Rpt3R (26S proteasome regulatory subunit 6B), Drosophila melanogaster [Q8MZ73]

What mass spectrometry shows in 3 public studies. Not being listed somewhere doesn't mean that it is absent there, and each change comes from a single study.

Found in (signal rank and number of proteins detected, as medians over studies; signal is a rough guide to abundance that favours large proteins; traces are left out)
testis; rank 520 of 5700 (1 study)

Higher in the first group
indirect flight muscles of adult Drosophila melanogaster; salm knockdown vs wild type: 1.8x (n=2)

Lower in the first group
Drosophila melanogaster prepupae; Lsp2 knockdown vs control: 2.2x (n=6)